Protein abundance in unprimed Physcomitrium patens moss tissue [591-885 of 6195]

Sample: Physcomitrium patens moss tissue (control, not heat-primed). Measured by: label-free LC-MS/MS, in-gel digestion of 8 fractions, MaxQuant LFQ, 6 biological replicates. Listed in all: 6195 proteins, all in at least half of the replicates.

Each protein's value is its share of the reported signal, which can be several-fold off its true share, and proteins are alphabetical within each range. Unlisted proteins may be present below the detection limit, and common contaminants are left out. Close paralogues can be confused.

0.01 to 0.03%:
Symbol	Description	Matched species
atp4	ATPase subunit 4	Physcomitrium patens
EF1Bgamma4	EF1Bgamma class glutathione S-transferase	Physcomitrium patens
ftsZ	FtsZ2-1 plastid division protein	Physcomitrium patens
GH3-1	GH3-like protein	Physcomitrium patens
HTA1501	Histone H2A	Physcomitrium patens
LOC112283934	Succinate-semialdehyde dehydrogenase	Physcomitrium patens
nad9	NADH dehydrogenase subunit 9	Physcomitrium patens
ndhI	NAD(P)H-quinone oxidoreductase subunit I, chloroplastic	Physcomitrium patens
NDPK2b	Nucleoside diphosphate kinase	Physcomitrella patens
nshb2	Non-symbiotic hemoglobin 2	Physcomitrium patens
P02144xps		
P62937xps		
P63165xps		
PATPA1502	26S proteasome regulatory complex, ATPase RPT4	Physcomitrium patens
PATPB1501	26S proteasome regulatory complex, ATPase RPT6	Physcomitrella patens
PHYPADRAFT_104499	Uncharacterized protein	Physcomitrella patens
PHYPADRAFT_105373	Glutamate decarboxylase	Physcomitrella patens
PHYPADRAFT_105813	Water stress and hypersensitive response domain-containing protein	Physcomitrium patens
PHYPADRAFT_106172	Aminotransferase class I/classII large domain-containing protein	Physcomitrium patens
PHYPADRAFT_106184	Eukaryotic translation initiation factor 3 subunit I	Physcomitrium patens
PHYPADRAFT_106708	Predicted protein	Physcomitrella patens
PHYPADRAFT_107059	Predicted protein	Physcomitrella patens
PHYPADRAFT_107144	Peptidyl-prolyl cis-trans isomerase	Physcomitrella patens
PHYPADRAFT_108314	NAD(P)-binding domain-containing protein	Physcomitrium patens
PHYPADRAFT_108690	HVA22-like protein	Physcomitrium patens
PHYPADRAFT_109165	Prohibitin	Physcomitrium patens
PHYPADRAFT_109208	Tr-type G domain-containing protein	Physcomitrium patens
PHYPADRAFT_109423	Proteasome subunit beta type	Physcomitrium patens
PHYPADRAFT_109483	coproporphyrinogen oxidase	Physcomitrium patens
PHYPADRAFT_109596	Uridine 5'-monophosphate synthase	Physcomitrium patens
PHYPADRAFT_109847	Thioredoxin domain-containing protein	Physcomitrium patens
PHYPADRAFT_109889	Uncharacterized protein	Physcomitrium patens
PHYPADRAFT_109981	40S ribosomal protein S19	Physcomitrium patens
PHYPADRAFT_109987	Guanosine nucleotide diphosphate dissociation inhibitor	Physcomitrium patens
PHYPADRAFT_110033	Glycolipid transfer protein domain-containing protein	Physcomitrium patens
PHYPADRAFT_110232	E2 ubiquitin-conjugating enzyme	Physcomitrium patens
PHYPADRAFT_110579	Glucose-1-phosphate adenylyltransferase	Physcomitrium patens
PHYPADRAFT_110635	Succinate dehydrogenase subunit 6, mitochondrial	Physcomitrium patens
PHYPADRAFT_110643	Uncharacterized protein	Physcomitrium patens
PHYPADRAFT_110650	Ribosomal protein	Physcomitrium patens
PHYPADRAFT_11066	Predicted protein	Physcomitrella patens
PHYPADRAFT_111251	Fructose-1,6-bisphosphatase, cytosolic	Physcomitrium patens
PHYPADRAFT_111761	Predicted protein	Physcomitrella patens
PHYPADRAFT_111802	Predicted protein	Physcomitrella patens
PHYPADRAFT_111962	Eukaryotic translation initiation factor 3 subunit K	Physcomitrella patens
PHYPADRAFT_112930	Predicted protein	Physcomitrella patens
PHYPADRAFT_113179	Eukaryotic translation initiation factor 3 subunit A	Physcomitrella patens
PHYPADRAFT_113859	SHSP domain-containing protein	Physcomitrium patens
PHYPADRAFT_114439	Cytochrome b-c1 complex subunit Rieske, mitochondrial	Physcomitrella patens
PHYPADRAFT_115009	Predicted protein	Physcomitrella patens
PHYPADRAFT_115702	Predicted protein	Physcomitrella patens
PHYPADRAFT_116077	Predicted protein	Physcomitrella patens
PHYPADRAFT_117783	Predicted protein	Physcomitrella patens
PHYPADRAFT_117822	Tubulin beta chain	Physcomitrium patens
PHYPADRAFT_117839	Predicted protein	Physcomitrella patens
PHYPADRAFT_118507	Predicted protein	Physcomitrella patens
PHYPADRAFT_118600	Predicted protein	Physcomitrella patens
PHYPADRAFT_119748	Uncharacterized protein	Physcomitrella patens
PHYPADRAFT_122270	Predicted protein	Physcomitrella patens
PHYPADRAFT_122343	Predicted protein	Physcomitrella patens
PHYPADRAFT_123075	Predicted protein	Physcomitrella patens
PHYPADRAFT_124602	Fructose-bisphosphate aldolase	Physcomitrella patens
PHYPADRAFT_125345	Glucose-6-phosphate isomerase	Physcomitrella patens
PHYPADRAFT_125430	Predicted protein	Physcomitrella patens
PHYPADRAFT_125478	Lactoylglutathione lyase	Physcomitrella patens
PHYPADRAFT_126774	Predicted protein	Physcomitrella patens
PHYPADRAFT_127138	Predicted protein	Physcomitrella patens
PHYPADRAFT_127152	Aminotransferase class I/classII large domain-containing protein	Physcomitrium patens
PHYPADRAFT_128273	Predicted protein	Physcomitrella patens
PHYPADRAFT_128900	Predicted protein	Physcomitrella patens
PHYPADRAFT_129081	Predicted protein	Physcomitrella patens
PHYPADRAFT_129784	Predicted protein	Physcomitrella patens
PHYPADRAFT_129976	Malate dehydrogenase	Physcomitrella patens
PHYPADRAFT_130350	ATP-dependent Clp protease proteolytic subunit	Physcomitrella patens
PHYPADRAFT_130782	Predicted protein	Physcomitrella patens
PHYPADRAFT_131169	Predicted protein	Physcomitrella patens
PHYPADRAFT_131174	D-3-phosphoglycerate dehydrogenase	Physcomitrella patens
PHYPADRAFT_131430	Predicted protein	Physcomitrella patens
PHYPADRAFT_133210	Predicted protein	Physcomitrella patens
PHYPADRAFT_134747	Predicted protein	Physcomitrella patens
PHYPADRAFT_135504	Predicted protein	Physcomitrella patens
PHYPADRAFT_136484	Alpha-mannosidase	Physcomitrella patens
PHYPADRAFT_136699	Carboxypeptidase	Physcomitrella patens
PHYPADRAFT_136941	Predicted protein	Physcomitrella patens
PHYPADRAFT_137060	Predicted protein	Physcomitrella patens
PHYPADRAFT_137498	Predicted protein	Physcomitrella patens
PHYPADRAFT_139628	Predicted protein	Physcomitrella patens
PHYPADRAFT_140429	Eukaryotic translation initiation factor 3 subunit K	Physcomitrella patens
PHYPADRAFT_140533	Predicted protein	Physcomitrella patens
PHYPADRAFT_140886	Fructose-bisphosphate aldolase	Physcomitrella patens
PHYPADRAFT_141291	Serine hydroxymethyltransferase	Physcomitrella patens
PHYPADRAFT_141357	Predicted protein	Physcomitrella patens
PHYPADRAFT_141727	Predicted protein	Physcomitrella patens
PHYPADRAFT_142425	Elongation factor Tu	Physcomitrella patens
PHYPADRAFT_142612	40S ribosomal protein S12	Physcomitrella patens
PHYPADRAFT_142833	Proteasome subunit beta type	Physcomitrella patens
PHYPADRAFT_143297	Predicted protein	Physcomitrella patens
PHYPADRAFT_144112	Predicted protein	Physcomitrella patens
PHYPADRAFT_144190	Predicted protein	Physcomitrella patens
PHYPADRAFT_144824	Predicted protein	Physcomitrella patens
PHYPADRAFT_145945	Pectinesterase	Physcomitrella patens
PHYPADRAFT_145976	Predicted protein	Physcomitrella patens
PHYPADRAFT_146121	Predicted protein	Physcomitrella patens
PHYPADRAFT_146609	Predicted protein	Physcomitrella patens
PHYPADRAFT_146969	Ribulose bisphosphate carboxylase small chain	Physcomitrella patens
PHYPADRAFT_147643	Predicted protein	Physcomitrella patens
PHYPADRAFT_147942	Predicted protein	Physcomitrella patens
PHYPADRAFT_148150	Predicted protein	Physcomitrella patens
PHYPADRAFT_148186	Predicted protein	Physcomitrella patens
PHYPADRAFT_149093	30S ribosomal protein S9, chloroplastic	Physcomitrium patens
PHYPADRAFT_149136	Predicted protein	Physcomitrella patens
PHYPADRAFT_150176	Eukaryotic translation initiation factor 3 subunit F	Physcomitrella patens
PHYPADRAFT_150209	2-C-methyl-D-erythritol 2,4-cyclodiphosphate synthase	Physcomitrella patens
PHYPADRAFT_150389	Predicted protein	Physcomitrella patens
PHYPADRAFT_150492	Predicted protein	Physcomitrella patens
PHYPADRAFT_150891	Peptidyl-prolyl cis-trans isomerase	Physcomitrella patens
PHYPADRAFT_152246	Predicted protein	Physcomitrella patens
PHYPADRAFT_15255	Ribosomal protein	Physcomitrella patens
PHYPADRAFT_152884	Predicted protein	Physcomitrella patens
PHYPADRAFT_154274	Predicted protein	Physcomitrella patens
PHYPADRAFT_155328	Predicted protein	Physcomitrella patens
PHYPADRAFT_155608	Predicted protein	Physcomitrella patens
PHYPADRAFT_156397	Predicted protein	Physcomitrella patens
PHYPADRAFT_158917	Uncharacterized protein	Physcomitrella patens
PHYPADRAFT_159297	GST N-terminal domain-containing protein	Physcomitrium patens
PHYPADRAFT_159623	Predicted protein	Physcomitrella patens
PHYPADRAFT_159681	Predicted protein	Physcomitrella patens
PHYPADRAFT_160180	Glutamine synthetase	Physcomitrium patens
PHYPADRAFT_160322	Flavodoxin-like domain-containing protein	Physcomitrium patens
PHYPADRAFT_160330	V-type proton ATPase subunit H	Physcomitrium patens
PHYPADRAFT_160333	Uncharacterized protein	Physcomitrium patens
PHYPADRAFT_160771	Alcohol dehydrogenase-like C-terminal domain-containing protein	Physcomitrium patens
PHYPADRAFT_161218	Uncharacterized protein	Physcomitrium patens
PHYPADRAFT_161776	Flavodoxin-like domain-containing protein	Physcomitrium patens
PHYPADRAFT_162856	PCI domain-containing protein	Physcomitrium patens
PHYPADRAFT_163047	Predicted protein	Physcomitrella patens
PHYPADRAFT_163182	Predicted protein	Physcomitrella patens
PHYPADRAFT_16338	Predicted protein	Physcomitrella patens
PHYPADRAFT_163620	Uncharacterized protein	Physcomitrium patens
PHYPADRAFT_163651	Uncharacterized protein	Physcomitrella patens
PHYPADRAFT_163794	UBC core domain-containing protein	Physcomitrium patens
PHYPADRAFT_164027	Predicted protein	Physcomitrella patens
PHYPADRAFT_164062	Predicted protein	Physcomitrella patens
PHYPADRAFT_164309	Uncharacterized protein	Physcomitrium patens
PHYPADRAFT_164358	60S acidic ribosomal protein P1	Physcomitrium patens
PHYPADRAFT_164413	Mitochondrial fission 1 protein	Physcomitrium patens
PHYPADRAFT_164779	Nucleoid-associated protein	Physcomitrium patens
PHYPADRAFT_164877	NAD-dependent epimerase/dehydratase domain-containing protein	Physcomitrium patens
PHYPADRAFT_165125	Predicted protein	Physcomitrella patens
PHYPADRAFT_166675	Predicted protein	Physcomitrella patens
PHYPADRAFT_166803	Predicted protein	Physcomitrella patens
PHYPADRAFT_167109	Divinyl chlorophyllide a 8-vinyl-reductase, chloroplastic	Physcomitrium patens
PHYPADRAFT_168161	Single-stranded DNA binding protein Ssb-like OB fold domain-containing protein	Physcomitrium patens
PHYPADRAFT_168983	Phosphatidic acid phosphatase type 2/haloperoxidase domain-containing protein	Physcomitrium patens
PHYPADRAFT_169156	Glutamine amidotransferase domain-containing protein	Physcomitrium patens
PHYPADRAFT_169902	Formate--tetrahydrofolate ligase	Physcomitrium patens
PHYPADRAFT_169954	Uncharacterized protein	Physcomitrium patens
PHYPADRAFT_170260	UBC core domain-containing protein	Physcomitrium patens
PHYPADRAFT_170404	26S proteasome regulatory subunit 6B homolog	Physcomitrium patens
PHYPADRAFT_170836	ERBB-3 BINDING PROTEIN 1	Physcomitrium patens
PHYPADRAFT_171134	Coatomer subunit gamma	Physcomitrium patens
PHYPADRAFT_171249	Protein TIC 22, chloroplastic	Physcomitrium patens
PHYPADRAFT_171465	Phosphoglycerate kinase	Physcomitrium patens
PHYPADRAFT_171540	60S ribosomal protein L21	Physcomitrium patens
PHYPADRAFT_172270	Predicted protein	Physcomitrella patens
PHYPADRAFT_172846	Predicted protein	Physcomitrella patens
PHYPADRAFT_173681	Predicted protein	Physcomitrium patens
PHYPADRAFT_174515	ACB domain-containing protein	Physcomitrium patens
PHYPADRAFT_175740	Prohibitin	Physcomitrium patens
PHYPADRAFT_175929	Acetylornithine deacetylase	Physcomitrium patens
PHYPADRAFT_175931	Rhodanese domain-containing protein	Physcomitrium patens
PHYPADRAFT_178018	Ribosomal protein eL8/eL30/eS12/Gadd45 domain-containing protein	Physcomitrium patens
PHYPADRAFT_178066	Chorismate synthase	Physcomitrium patens
PHYPADRAFT_179159	phosphoglycolate phosphatase	Physcomitrium patens
PHYPADRAFT_179791	Predicted protein	Physcomitrella patens
PHYPADRAFT_179979	UTP--glucose-1-phosphate uridylyltransferase	Physcomitrium patens
PHYPADRAFT_180041	60S ribosomal protein L37a	Physcomitrium patens
PHYPADRAFT_18148	Predicted protein	Physcomitrella patens
PHYPADRAFT_181982	pyridoxal 5'-phosphate synthase (glutamine hydrolyzing)	Physcomitrium patens
PHYPADRAFT_181992	Predicted protein	Physcomitrella patens
PHYPADRAFT_183406	S-(hydroxymethyl)glutathione dehydrogenase	Physcomitrium patens
PHYPADRAFT_184238	Proteasome subunit alpha type	Physcomitrium patens
PHYPADRAFT_185360	Probable voltage-gated potassium channel subunit beta	Physcomitrium patens
PHYPADRAFT_185380	Histidine kinase/HSP90-like ATPase domain-containing protein	Physcomitrium patens
PHYPADRAFT_185490	Large ribosomal subunit protein eL14 domain-containing protein	Physcomitrium patens
PHYPADRAFT_186874	40S ribosomal protein S19	Physcomitrium patens
PHYPADRAFT_187462	HMA domain-containing protein	Physcomitrium patens
PHYPADRAFT_188035	Uroporphyrinogen decarboxylase	Physcomitrella patens
PHYPADRAFT_189035	fructokinase	Physcomitrium patens
PHYPADRAFT_189327	Outer envelope pore protein 24, chloroplastic	Physcomitrium patens
PHYPADRAFT_189591	40S ribosomal protein S23	Physcomitrium patens
PHYPADRAFT_190959	60S ribosomal protein L3	Physcomitrium patens
PHYPADRAFT_191802	phosphoglucomutase (alpha-D-glucose-1,6-bisphosphate-dependent)	Physcomitrium patens
PHYPADRAFT_19350	Predicted protein	Physcomitrella patens
PHYPADRAFT_193915	NADP-dependent oxidoreductase domain-containing protein	Physcomitrium patens
PHYPADRAFT_193916	protein-synthesizing GTPase	Physcomitrium patens
PHYPADRAFT_19585	Predicted protein	Physcomitrella patens
PHYPADRAFT_196617	Predicted protein	Physcomitrella patens
PHYPADRAFT_197854	Predicted protein	Physcomitrella patens
PHYPADRAFT_198150	Uncharacterized protein	Physcomitrium patens
PHYPADRAFT_198308	Predicted protein	Physcomitrella patens
PHYPADRAFT_198630	Large ribosomal subunit protein eL14 domain-containing protein	Physcomitrium patens
PHYPADRAFT_199268	Cysteine synthase 1	Physcomitrium patens
PHYPADRAFT_199375	Uncharacterized protein	Physcomitrium patens
PHYPADRAFT_199482	40S ribosomal protein S21	Physcomitrium patens
PHYPADRAFT_199741	Uncharacterized protein	Physcomitrium patens
PHYPADRAFT_200875	NAD(P)H dehydrogenase (quinone)	Physcomitrium patens
PHYPADRAFT_201361	Uncharacterized protein	Physcomitrella patens
PHYPADRAFT_201920	spermidine synthase	Physcomitrium patens
PHYPADRAFT_202190	Coatomer subunit zeta	Physcomitrium patens
PHYPADRAFT_202751	Inositol-tetrakisphosphate 1-kinase	Physcomitrium patens
PHYPADRAFT_203134	Uncharacterized protein	Physcomitrium patens
PHYPADRAFT_203227	V-type proton ATPase subunit F	Physcomitrium patens
PHYPADRAFT_204867	Predicted protein	Physcomitrella patens
PHYPADRAFT_206059	Predicted protein	Physcomitrella patens
PHYPADRAFT_207121	Alpha-MPP	Physcomitrium patens
PHYPADRAFT_207612	Peroxiredoxin	Physcomitrium patens
PHYPADRAFT_207940	Aminoacylase-1	Physcomitrium patens
PHYPADRAFT_208929	Proteasome subunit beta	Physcomitrium patens
PHYPADRAFT_209343	NAD(P)-binding domain-containing protein	Physcomitrium patens
PHYPADRAFT_209487	6,7-dimethyl-8-ribityllumazine synthase	Physcomitrium patens
PHYPADRAFT_210401	adenylate kinase	Physcomitrium patens
PHYPADRAFT_211002	acetyl-CoA C-acyltransferase	Physcomitrium patens
PHYPADRAFT_211044	60S ribosomal protein L38	Physcomitrium patens
PHYPADRAFT_212464	Alpha-galactosidase	Physcomitrella patens
PHYPADRAFT_215149	NADP-dependent glyceraldehyde-3-phosphate dehydrogenase	Physcomitrium patens
PHYPADRAFT_215547	Glutathione reductase	Physcomitrium patens
PHYPADRAFT_216291	Polyadenylate-binding protein	Physcomitrium patens
PHYPADRAFT_216554	Eukaryotic translation initiation factor 3 subunit B	Physcomitrium patens
PHYPADRAFT_216895	Coatomer subunit alpha	Physcomitrella patens
PHYPADRAFT_217079	3-hydroxyacyl-[acyl-carrier-protein] dehydratase	Physcomitrium patens
PHYPADRAFT_217723	DJ-1/PfpI domain-containing protein	Physcomitrium patens
PHYPADRAFT_217733	MPN domain-containing protein	Physcomitrium patens
PHYPADRAFT_218185	dihydrolipoyllysine-residue succinyltransferase	Physcomitrium patens
PHYPADRAFT_218604	Acetyl-CoA C-acetyltransferase	Physcomitrium patens
PHYPADRAFT_220786	Pyruvate dehydrogenase E1 component subunit alpha	Physcomitrium patens
PHYPADRAFT_221131	Obg-like ATPase 1	Physcomitrium patens
PHYPADRAFT_223264	Small rubber particle protein	Physcomitrium patens
PHYPADRAFT_223462	Uncharacterized protein	Physcomitrium patens
PHYPADRAFT_223748	Predicted protein	Physcomitrella patens
PHYPADRAFT_224556	Histidine kinase/HSP90-like ATPase domain-containing protein	Physcomitrium patens
PHYPADRAFT_225775	2-hydroxyacyl-CoA lyase	Physcomitrium patens
PHYPADRAFT_226131	Predicted protein	Physcomitrella patens
PHYPADRAFT_226524	Eukaryotic translation initiation factor 3 subunit L	Physcomitrium patens
PHYPADRAFT_227472	HVA22-like protein	Physcomitrium patens
PHYPADRAFT_230823	Cytochrome b6-f complex iron-sulfur subunit	Physcomitrella patens
PHYPADRAFT_233194	Predicted protein	Physcomitrella patens
PHYPADRAFT_233279	DUF3119 family protein	Physcomitrium patens
PHYPADRAFT_233922	Chalcone-flavonone isomerase family protein	Physcomitrium patens
PHYPADRAFT_234241	Predicted protein	Physcomitrella patens
PHYPADRAFT_234317	Delta(24)-sterol reductase	Physcomitrium patens
PHYPADRAFT_234408	40S ribosomal protein S7	Physcomitrium patens
PHYPADRAFT_234483	Phosphomannomutase	Physcomitrium patens
PHYPADRAFT_234515	Predicted protein	Physcomitrella patens
PHYPADRAFT_234547	Predicted protein	Physcomitrella patens
PHYPADRAFT_235062	NTF2 domain-containing protein	Physcomitrium patens
PHYPADRAFT_24393	Predicted protein	Physcomitrella patens
PHYPADRAFT_33603	Predicted protein	Physcomitrella patens
PHYPADRAFT_34113	Predicted protein	Physcomitrella patens
PHYPADRAFT_35792	Predicted protein	Physcomitrella patens
PHYPADRAFT_36942	Predicted protein	Physcomitrella patens
PHYPADRAFT_38482	50S ribosomal protein L31	Physcomitrella patens
PHYPADRAFT_41233	Predicted protein	Physcomitrella patens
PHYPADRAFT_47544	Predicted protein	Physcomitrella patens
PHYPADRAFT_5896	ATP-dependent Clp protease proteolytic subunit	Physcomitrella patens
PHYPADRAFT_59890	Carboxypeptidase	Physcomitrella patens
PHYPADRAFT_61606	Predicted protein	Physcomitrella patens
PHYPADRAFT_63708	Uncharacterized protein	Physcomitrella patens
PHYPADRAFT_66470	Predicted protein	Physcomitrella patens
PHYPADRAFT_67724	Predicted protein	Physcomitrella patens
PHYPADRAFT_71742	Eukaryotic translation initiation factor 3 subunit M	Physcomitrella patens
PHYPADRAFT_74849	Predicted protein	Physcomitrella patens
PHYPADRAFT_75588	rRNA 2'-O-methyltransferase fibrillarin	Physcomitrium patens
PHYPADRAFT_77444	Predicted protein	Physcomitrella patens
PHYPADRAFT_8053	Predicted protein	Physcomitrella patens
PHYPADRAFT_85183	Superoxide dismutase	Physcomitrella patens
PHYPADRAFT_87752	Ribulose bisphosphate carboxylase small chain	Physcomitrium patens
PHYPADRAFT_92370	NADH:ubiquinone oxidoreductase-like 20kDa subunit domain-containing protein	Physcomitrium patens
PHYPADRAFT_98439	Predicted protein	Physcomitrella patens
ppabca4	ATP-binding cassette transporter, subfamily A, member 4, group ATH protein PpABCA4	Physcomitrium patens
ppabcg15	ATP-binding cassette transporter, subfamily G, member 15, group PDR protein PpABCG15	Physcomitrella patens
PpLOX3	Uncharacterized protein	Physcomitrella patens
PURA1	Adenylosuccinate synthetase 1, chloroplastic	Physcomitrium patens
RabB11	Rab2/RabB-family small GTPase	Physcomitrium patens
RabE12	Rab8/RabE-family small GTPase	Physcomitrium patens
RabG13	Rab7/RabG-family small GTPase	Physcomitrium patens
rpl2	Large ribosomal subunit protein uL2c	Physcomitrium patens
rpl23	Large ribosomal subunit protein uL23c	Physcomitrium patens
rps12	Small ribosomal subunit protein uS12c	Physcomitrium patens
rps19	Small ribosomal subunit protein uS19c	Physcomitrium patens
Sep4c	Uncharacterized protein	Physcomitrium patens
THI1-2/THI1-4	Thiamine thiazole synthase 2, chloroplastic	Physcomitrium patens
TIC214	Protein TIC 214	Physcomitrium patens
TOC108	Translocase of chloroplast 108, chloroplastic	Physcomitrium patens
ycf4	Photosystem I assembly protein Ycf4	Physcomitrium patens